## Early protein changes in Zymomonas mobilis ZM4 after 5 minutes in air

Zymomonas mobilis ZM4 is an aerotolerant, ethanol-producing bacterium. Cultures grown anaerobically in glucose minimal medium to mid-exponential phase were moved into air and shaken. Proteins after 5 minutes of oxygen exposure were compared with the same cultures sampled just before transfer.

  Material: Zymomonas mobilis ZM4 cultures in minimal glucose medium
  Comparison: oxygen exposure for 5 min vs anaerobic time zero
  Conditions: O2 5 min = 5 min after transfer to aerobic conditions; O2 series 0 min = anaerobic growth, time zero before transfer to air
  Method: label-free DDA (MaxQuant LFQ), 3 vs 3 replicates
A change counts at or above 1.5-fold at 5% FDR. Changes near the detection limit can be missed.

Of 1578 proteins compared, 1 was higher and none lower in “O2 5 min” than in “O2 series 0 min”.

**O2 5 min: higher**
  ZMO1753, Oxidoreductase FAD/NAD(P)-binding domain protein [Q5NLN3] — 1.7-fold, 3/3 agree, q=0.04

The clearest early change is in an FAD/NAD(P)-binding oxidoreductase. It goes on rising throughout the first two hours in air and stays flat in cultures kept anaerobic.